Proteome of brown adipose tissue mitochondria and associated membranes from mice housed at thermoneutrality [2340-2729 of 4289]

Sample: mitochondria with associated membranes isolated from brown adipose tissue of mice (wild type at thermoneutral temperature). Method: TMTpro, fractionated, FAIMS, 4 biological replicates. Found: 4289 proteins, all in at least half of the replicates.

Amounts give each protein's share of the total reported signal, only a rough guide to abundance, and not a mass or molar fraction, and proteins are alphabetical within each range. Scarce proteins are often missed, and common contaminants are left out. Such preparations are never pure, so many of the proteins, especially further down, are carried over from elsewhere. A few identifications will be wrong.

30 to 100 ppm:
Gene,Protein name
Aacs,Acetoacetyl-CoA synthetase
Abcc10,ATP-binding cassette sub-family C member 10
Abcd1,ATP-binding cassette sub-family D member 1
Abhd4,(Lyso)-N-acylphosphatidylethanolamine lipase
Ablim3,Actin-binding LIM protein 3
Acp1,Low molecular weight phosphotyrosine protein phosphatase
Actbl2,Beta-actin-like protein 2
Adam10,Disintegrin and metalloproteinase domain-containing protein 10
Adcy9,Adenylate cyclase type 9
Adk,Adenosine kinase
Adrm1,Proteasomal ubiquitin receptor ADRM1
Adss1,Adenylosuccinate synthetase isozyme 1
Agps,"Alkyldihydroxyacetonephosphate synthase, peroxisomal"
Ahsa1,Activator of 90 kDa heat shock protein ATPase homolog 1
Aimp1,Aminoacyl tRNA synthase complex-interacting multifunctional protein 1
Akt2,RAC-beta serine/threonine-protein kinase
Alkbh7,"Alpha-ketoglutarate-dependent dioxygenase alkB homolog 7, mitochondrial"
Ank2,Ankyrin-2
Ankrd17,Ankyrin repeat domain-containing protein 17
Antkmt,Adenine nucleotide translocase lysine N-methyltransferase
Anxa3,Annexin A3
Ap1g1,AP-1 complex subunit gamma-1
App,Amyloid-beta precursor protein
Aqr,RNA helicase aquarius
Arf5,ADP-ribosylation factor 5
Arglu1,Arginine and glutamate-rich protein 1
Arhgap18,Rho GTPase-activating protein 18
Arid2,AT-rich interactive domain-containing protein 2
Armc10,Armadillo repeat-containing protein 10
Arpc5l,Actin-related protein 2/3 complex subunit 5-like protein
Asl,Argininosuccinate lyase
Atp23,Mitochondrial inner membrane protease ATP23 homolog
Atp5mj,"ATP synthase F(0) complex subunit j, mitochondrial"
Atp5mk,"ATP synthase F(0) complex subunit k, mitochondrial"
Atp6v1g1,V-type proton ATPase subunit G 1
Baiap2,BAR/IMD domain-containing adapter protein 2
Bche,Cholinesterase
Bclaf1,Bcl-2-associated transcription factor 1
Bpgm,Bisphosphoglycerate mutase
Brd4,Bromodomain-containing protein 4
Brox,BRO1 domain-containing protein BROX
Btf3l4,Transcription factor BTF3 homolog 4
Bub3,Mitotic checkpoint protein BUB3
Capg,Macrophage-capping protein
Cast,Calpastatin
Cbr3,Carbonyl reductase [NADPH] 3
Cbx1,Chromobox protein homolog 1
Ccdc6,Coiled-coil domain-containing protein 6
Cd200,OX-2 membrane glycoprotein
Cd300lg,CMRF35-like molecule 9
Cd38,ADP-ribosyl cyclase/cyclic ADP-ribose hydrolase 1
Cd44,CD44 antigen
Cd9,CD9 antigen
Cd99,CD99 antigen
Cdk1,Cyclin-dependent kinase 1
Cdk5rap2,CDK5 regulatory subunit-associated protein 2
Ces1c,Carboxylesterase 1C
Cfd,Complement factor D
Chmp2a,Charged multivesicular body protein 2a
Chmp5,Charged multivesicular body protein 5
Cidea,Lipid transferase CIDEA
Clic5,Chloride intracellular channel protein 5
Cln5,Bis(monoacylglycero)phosphate synthase CLN5
Cnn2,Calponin-2
Cnot3,CCR4-NOT transcription complex subunit 3
Cnpy2,Protein canopy homolog 2
Col12a1,Collagen alpha-1(XII) chain
Col5a1,Collagen alpha-1(V) chain
Cops4,COP9 signalosome complex subunit 4
Cops5,COP9 signalosome complex subunit 5
Copz1,Coatomer subunit zeta-1
Coro1a,Coronin-1A
Cox11,"Cytochrome c oxidase assembly protein COX11, mitochondrial"
Cox17,Cytochrome c oxidase copper chaperone
Crls1,Cardiolipin synthase (CMP-forming)
Cryab,Alpha-crystallin B chain
Csl,Citrate synthase
Csnk1a1,Casein kinase I isoform alpha
Csnk2a1,Casein kinase II subunit alpha
Ctsh,Pro-cathepsin H
Cul4a,Cullin-4A
Cul5,Cullin-5
Cyp2b10,Cytochrome P450 2B10
Cyp4b1,Cytochrome P450 4B1
Dbnl,Drebrin-like protein
Ddah1,"N(G),N(G)-dimethylarginine dimethylaminohydrolase 1"
Ddhd2,Triacylglycerol hydrolase DDHD2
Ddx19a,ATP-dependent RNA helicase DDX19A
Dennd4c,DENN domain-containing protein 4C
Dhx37,DEAH (Asp-Glu-Ala-His) box polypeptide 37
Diaph2,Protein diaphanous homolog 2
Dip2b,Disco-interacting protein 2 homolog B
Dmac2,Distal membrane-arm assembly complex protein 2
Dnah11,"Dynein, axonemal, heavy chain 11"
Dnajb6,DnaJ homolog subfamily B member 6
Dock1,Dedicator of cytokinesis protein 1
Dock11,Dedicator of cytokinesis protein 11
Dpysl3,"Isoform of Q62188, Dihydropyrimidinase-related protein 3"
Dtd1,D-aminoacyl-tRNA deacylase 1
Dusp23,Dual specificity protein phosphatase 23
Dync1li2,Cytoplasmic dynein 1 light intermediate chain 2
Eea1,Early endosome antigen 1
Efr3a,Protein EFR3 homolog A
Ehbp1l1,"Isoform of Q99MS7, EH domain-binding protein 1-like protein 1"
Eif3f,Eukaryotic translation initiation factor 3 subunit F
Eif3h,Eukaryotic translation initiation factor 3 subunit H
Eif3m,Eukaryotic translation initiation factor 3 subunit M
Emc10,ER membrane protein complex subunit 10
Emc6,ER membrane protein complex subunit 6
Enah,Protein enabled homolog
Enpep,Glutamyl aminopeptidase
Epha2,Ephrin type-A receptor 2
Eps15l1,Epidermal growth factor receptor substrate 15-like 1
Erh,Enhancer of rudimentary homolog
Esam,Endothelial cell-selective adhesion molecule
Etfbkmt,Electron transfer flavoprotein beta subunit lysine methyltransferase
Exoc5,Exocyst complex component 5
Exoc7,Exocyst complex component 7
F13a1,Coagulation factor XIII A chain
Fam114a1,Protein Noxp20
FAM120A,Constitutive coactivator of PPAR-gamma-like protein 1
Fam3c,Protein FAM3C
Fam50a,Protein FAM50A
Fau,Ubiquitin-like FUBI-ribosomal protein eS30 fusion protein
Fermt3,Fermitin family homolog 3
Filip1,Filamin-A-interacting protein 1
Flii,Protein flightless-1 homolog
Gapvd1,GTPase-activating protein and VPS9 domain-containing protein 1
Gbf1,Golgi-specific brefeldin A-resistance guanine nucleotide exchange factor 1
Gimap4,GTPase IMAP family member 4
Git1,ARF GTPase-activating protein GIT1
Glrx2,"Glutaredoxin-2, mitochondrial"
Gm2a,Ganglioside GM2 activator
Gm55359,"Predicted gene, 55359"
Gmpr2,GMP reductase 2
Gnaq,Guanine nucleotide-binding protein G(q) subunit alpha
Gnpda1,Glucosamine-6-phosphate deaminase 1
Gosr1,Golgi SNAP receptor complex member 1
Gpaa1,GPI-anchor transamidase component GPAA1
Gpx8,Probable glutathione peroxidase 8
Gstm2,Glutathione S-transferase Mu 2
Gstm5,Glutathione S-transferase Mu 5
Gstt1,Glutathione S-transferase theta-1
Gtpbp8,GTP-binding protein 8
H2-Aa,"H-2 class II histocompatibility antigen, A-B alpha chain"
H2bu2,H2B.U histone 2
Hax1,HCLS1-associated protein X-1
Hcfc1,Host cell factor 1
Hdac1,Histone deacetylase 1
Hdgfl3,Hepatoma-derived growth factor-related protein 3
Hmgb2,High mobility group protein B2
Hmgn1,Non-histone chromosomal protein HMG-14
Hnrnpa0,Heterogeneous nuclear ribonucleoprotein A0
Hp,Haptoglobin
Hpdl,4-hydroxyphenylpyruvate dioxygenase-like protein
Hspa2,Heat shock-related 70 kDa protein 2
Hspb8,Heat shock protein beta-8
Igf2bp2,Insulin-like growth factor 2 mRNA-binding protein 2
Inf2,Inverted formin-2
Inppl1,"Phosphatidylinositol 3,4,5-trisphosphate 5-phosphatase 2"
Isoc1,Isochorismatase domain-containing protein 1
Isoc2b,Isochorismatase domain-containing protein 2B
Itga2b,Integrin alpha-IIb
Iws1,Protein IWS1 homolog
Jak1,Tyrosine-protein kinase JAK1
Kdm3b,Lysine-specific demethylase 3B
Kif4,Chromosome-associated kinesin KIF4
Kng1,Kininogen-1
Lamtor5,Ragulator complex protein LAMTOR5
Larp4,La-related protein 4
Lcp1,Plastin-2
Lemd2,LEM domain-containing protein 2
Lgals12,Galectin-12
Lgmn,Legumain
Lims1,LIM and senescent cell antigen-like-containing domain protein 1
Lyn,Tyrosine-protein kinase Lyn
Lyrm1,LYR motif-containing protein 1
Maged2,MAGE family member D2
Manba,Beta-mannosidase
Map2k1,Dual specificity mitogen-activated protein kinase kinase 1
Mapre2,Microtubule-associated protein RP/EB family member 2
Marcks,Myristoylated alanine-rich C-kinase substrate
Mark1,Serine/threonine-protein kinase MARK1
Mat2b,Methionine adenosyltransferase 2 subunit beta
Mbd2,Methyl-CpG-binding domain protein 2
Mbnl2,Muscleblind-like protein 2
Mcm2,DNA replication licensing factor MCM2
Mecp2,Methyl-CpG-binding protein 2
Metap2,Methionine aminopeptidase 2
Mettl15,12S rRNA N(4)-cytidine methyltransferase METTL15
Mif,Macrophage migration inhibitory factor
Mix23,Protein MIX23
Mpp2,MAGUK p55 subfamily member 2
Mrc1,Macrophage mannose receptor 1
Mrm3,"rRNA methyltransferase 3, mitochondrial"
Mrps14,Small ribosomal subunit protein uS14m
Msh2,DNA mismatch repair protein Msh2
mt-Nd3,NADH-ubiquinone oxidoreductase chain 3
Mtap,S-methyl-5'-thioadenosine phosphorylase
Mtatp6,ATP synthase F(0) complex subunit a
Nans,N-acetylneuraminate-9-phosphate synthase
Nasp,Nuclear autoantigenic sperm protein
Nbas,Neuroblastoma-amplified sequence
Ncbp3,Nuclear cap-binding protein subunit 3
Ndrg3,Protein NDRG3
Nell1,"Isoform of Q2VWQ2, Protein kinase C-binding protein NELL1"
Ngdn,Neuroguidin
Nhlrc3,NHL repeat-containing protein 3
Nol10,Nucleolar protein 10
Nolc1,Nucleolar and coiled-body phosphoprotein 1
Nop58,Nucleolar protein 58
Nrdc,Nardilysin
Nsfl1c,NSFL1 cofactor p47
Nubpl,Iron-sulfur cluster transfer protein NUBPL
Numb,Protein numb homolog
Nup205,Nucleoporin 205
Nup50,Nuclear pore complex protein Nup50
Ogdhl,Oxoglutarate dehydrogenase (succinyl-transferring)
Ogt,UDP-N-acetylglucosamine--peptide N-acetylglucosaminyltransferase 110 kDa subunit
Ormdl3,ORM1-like protein 3
Osbpl9,Oxysterol-binding protein-related protein 9
Otop1,Proton channel OTOP1
P10404,MLV-related proviral Env polyprotein
Pabpn1,Polyadenylate-binding protein 2
Pafah2,"Platelet-activating factor acetylhydrolase 2, cytoplasmic"
Pbk,Lymphokine-activated killer T-cell-originated protein kinase
Pde2a,"cGMP-dependent 3',5'-cyclic phosphodiesterase"
Pdss1,All trans-polyprenyl-diphosphate synthase PDSS1
Pdxdc1,Pyridoxal-dependent decarboxylase domain-containing protein 1
Pef1,Peflin
Pelo,Protein pelota homolog
Perm1,PGC-1 and ERR-induced regulator in muscle protein 1
Pex19,Peroxisomal biogenesis factor 19
Pex3,Peroxisomal biogenesis factor 3
Pex6,Peroxisomal ATPase PEX6
Pfdn2,Prefoldin subunit 2
Pgam2,Phosphoglycerate mutase 2
Pgam5,"Serine/threonine-protein phosphatase PGAM5, mitochondrial"
Pgs1,"CDP-diacylglycerol--glycerol-3-phosphate 3-phosphatidyltransferase, mitochondrial"
Pi4k2a,Phosphatidylinositol 4-kinase type 2-alpha
Pip4k2a,Phosphatidylinositol 5-phosphate 4-kinase type-2 alpha
Pip4k2c,Phosphatidylinositol 5-phosphate 4-kinase type-2 gamma
Pitpna,Phosphatidylinositol transfer protein alpha isoform
Pkn2,Serine/threonine-protein kinase N2
Pla2g15,Lysosomal phospholipase A and acyltransferase
Pm20d2,Xaa-Arg dipeptidase
Pnn,Pinin
Pnpla6,Patatin-like phospholipase domain-containing protein 6
Pold1,DNA polymerase delta catalytic subunit
Polg2,DNA polymerase subunit gamma-2
Polr2h,"DNA-directed RNA polymerases I, II, and III subunit RPABC3"
Ppm1k,Protein phosphatase Mn(2+)-dependent 1K
Ppp2r2a,Serine/threonine-protein phosphatase 2A 55 kDa regulatory subunit B alpha isoform
Ppp3r1,Calcineurin subunit B type 1
Ppwd1,Peptidylprolyl isomerase domain and WD repeat-containing protein 1
Prepl,Prolyl endopeptidase-like
Prkra,Interferon-inducible double-stranded RNA-dependent protein kinase activator A
Prpf4,U4/U6 small nuclear ribonucleoprotein Prp4
Ptdss2,Phosphatidylserine synthase 2
Ptp4a1,Protein tyrosine phosphatase type IVA 1
Ptpn23,Tyrosine-protein phosphatase non-receptor type 23
Pxmp2,"Isoform of P42925, Peroxisomal membrane protein 2"
Pycr3,Pyrroline-5-carboxylate reductase 3
Pygm,"Glycogen phosphorylase, muscle form"
Rab30,Ras-related protein Rab-30
Rab34,Ras-related protein Rab-34
Rab3d,Ras-related protein Rab-3D
Rab3gap2,Rab3 GTPase-activating protein non-catalytic subunit
Rab6b,Ras-related protein Rab-6B
Rab8b,Ras-related protein Rab-8B
Rab9a,Ras-related protein Rab-9A
Rbfa,"Putative ribosome-binding factor A, mitochondrial"
Rbm22,Pre-mRNA-splicing factor RBM22
Rbm4,RNA-binding protein 4
Rbm8a,RNA-binding protein 8A
Rcc1,Regulator of chromosome condensation
Rcc1l,RCC1-like G exchanging factor-like protein
Rere,Arginine-glutamic acid dipeptide repeats protein
Rexo2,"Oligoribonuclease, mitochondrial"
Rhob,Rho-related GTP-binding protein RhoB
Rida,2-iminobutanoate/2-iminopropanoate deaminase
Rnf40,E3 ubiquitin-protein ligase BRE1B
Rpl37a,Large ribosomal subunit protein eL43
Rps26,Small ribosomal subunit protein eS26
Rptor,Regulatory-associated protein of mTOR
Rrp12,RRP12-like protein
Safb,Scaffold attachment factor B1
Sap30bp,SAP30-binding protein
Sarnp,SAP domain-containing ribonucleoprotein
Sart3,"Spliceosome associated factor 3, U4/U6 recycling protein"
Scyl1,N-terminal kinase-like protein
Sdcbp,Syntenin-1
Sdhaf1,"Succinate dehydrogenase assembly factor 1, mitochondrial"
Sdhaf3,"Succinate dehydrogenase assembly factor 3, mitochondrial"
Sdhaf4,"Succinate dehydrogenase assembly factor 4, mitochondrial"
Sec23a,Protein transport protein Sec23A
Sec24c,"Sec24-related gene family, member C (S. cerevisiae)"
Sec31a,Protein transport protein Sec31A
Septin10,Septin-10
Serpinb5,Serpin B5
Sf3b6,Splicing factor 3B subunit 6
Sgta,Small glutamine-rich tetratricopeptide repeat-containing protein alpha
Sh3bp4,SH3 domain-binding protein 4
Sirt2,NAD-dependent protein deacetylase sirtuin-2
Sirt4,"NAD-dependent protein lipoamidase sirtuin-4, mitochondrial"
Skic8,Superkiller complex protein 8
Slc14a1,Urea transporter 1
Slc1a3,Excitatory amino acid transporter 1
Slc25a33,Solute carrier family 25 member 33
Slc25a39,Mitochondrial glutathione transporter SLC25A39
Slc25a48,Solute carrier family 25 member 48
Slc9a1,Sodium/hydrogen exchanger 1
Sltm,SAFB-like transcription modulator
Smc4,Structural maintenance of chromosomes protein 4
Smg1,Serine/threonine-protein kinase SMG1
Smim26,"Gene model 561, (NCBI)"
Snap23,Synaptosomal-associated protein 23
Snca,Alpha-synuclein
Snrpg,Small nuclear ribonucleoprotein G
Snta1,Alpha-1-syntrophin
Snu13,NHP2-like protein 1
Snx27,Sorting nexin-27
Sod3,Extracellular superoxide dismutase [Cu-Zn]
Spart,Spartin
Srp9,Signal recognition particle 9 kDa protein
Srpk2,SRSF protein kinase 2
Srsf5,Serine/arginine-rich splicing factor 5
Srsf6,Serine/arginine-rich splicing factor 6
Srsf9,Serine/arginine-rich splicing factor 9
Sspn,Sarcospan
Ssr4,Translocon-associated protein subunit delta
Stag1,Cohesin subunit SA-1
Stard7,"StAR-related lipid transfer protein 7, mitochondrial"
Stat6,Signal transducer and transcription activator 6
Stk39,STE20/SPS1-related proline-alanine-rich protein kinase
Strn,Striatin
Stx18,Syntaxin-18
Stx5,Syntaxin-5
Stx8,Syntaxin-8
Stxbp1,Syntaxin-binding protein 1
Syngr1,Synaptogyrin-1
Synj2bp,Synaptojanin-2-binding protein
Sypl2,Synaptophysin-like protein 2
Syvn1,E3 ubiquitin-protein ligase synoviolin
Taf15,"TAF15 RNA polymerase II, TATA box binding protein (TBP)-associated factor"
Tagln,Transgelin
Taok1,Serine/threonine-protein kinase TAO1
Tap1,Antigen peptide transporter 1
Tap2,Antigen peptide transporter 2
Tcerg1,Transcription elongation regulator 1
Thoc2,THO complex subunit 2
Thop1,Thimet oligopeptidase
Tiprl,TIP41-like protein
Tk2,"Thymidine kinase 2, mitochondrial"
Tma7,Translation machinery-associated protein 7
Tmem141,Transmembrane protein 141
Tmem14c,Transmembrane protein 14C
Tmem167a,Protein kish-A
Tmx4,Thioredoxin-related transmembrane protein 4
Tnpo1,Transportin-1
Top2a,DNA topoisomerase 2-alpha
Tra2b,Transformer-2 protein homolog beta
Trak1,Trafficking kinesin-binding protein 1
Trmt6,tRNA (adenine(58)-N(1))-methyltransferase non-catalytic subunit TRM6
Tsg101,Tumor susceptibility gene 101 protein
Tspan18,Tetraspanin-18
Ttc7b,Tetratricopeptide repeat protein 7B
Tuba8,Tubulin alpha-8 chain
Twnk,Twinkle mtDNA helicase
Uba6,Ubiquitin-like modifier-activating enzyme 6
Ube2h,Ubiquitin-conjugating enzyme E2 H
Ube2i,SUMO-conjugating enzyme UBC9
Ube3a,Ubiquitin-protein ligase E3A
Ubl3,Ubiquitin-like protein 3
Ublcp1,Ubiquitin-like domain-containing CTD phosphatase 1
Ufl1,E3 UFM1-protein ligase 1
Urod,Uroporphyrinogen decarboxylase
Utp20,Small subunit processome component 20 homolog
Vldlr,Very low-density lipoprotein receptor
Vps25,Vacuolar protein-sorting-associated protein 25
Vps36,Vacuolar protein-sorting-associated protein 36
Vta1,Vacuolar protein sorting-associated protein VTA1 homolog
Wbp11,WW domain-binding protein 11
Wdr3,WD repeat-containing protein 3
Wdr33,pre-mRNA 3' end processing protein WDR33
Wdr59,GATOR2 complex protein WDR59
Wdr82,WD repeat-containing protein 82
Wwox,WW domain-containing oxidoreductase
Ythdf3,YTH domain-containing family protein 3
Znf207,BUB3-interacting and GLEBS motif-containing protein ZNF207